**LOC_Os12g29550 – Expressed protein in Oryza sativa**

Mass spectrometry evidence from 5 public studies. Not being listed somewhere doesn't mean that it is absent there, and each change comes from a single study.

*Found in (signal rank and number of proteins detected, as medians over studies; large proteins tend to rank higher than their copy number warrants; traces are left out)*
leaf | rank 1300 of 4500 (2 studies, 910 to 1800)
shoot (Oryza sativa with Rhizoctonia solani) | rank 1400 of 4300 (1 study)
shoot | rank 1400 of 4300 (1 study)
seedling | rank 1900 of 4200 (1 study)
leaf (Oryza sativa with Magnaporthe oryzae) | rank 1600 of 2300 (1 study)

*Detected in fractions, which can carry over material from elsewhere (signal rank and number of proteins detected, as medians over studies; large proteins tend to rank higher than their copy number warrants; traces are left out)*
shoot, extracellular vesicles | rank 580 of 3900 (1 study)
etiolated seedling, plasma membrane | rank 360 of 1500 (1 study)
shoot, extracellular vesicles (Oryza sativa with Rhizoctonia solani) | rank 580 of 3300 (1 study)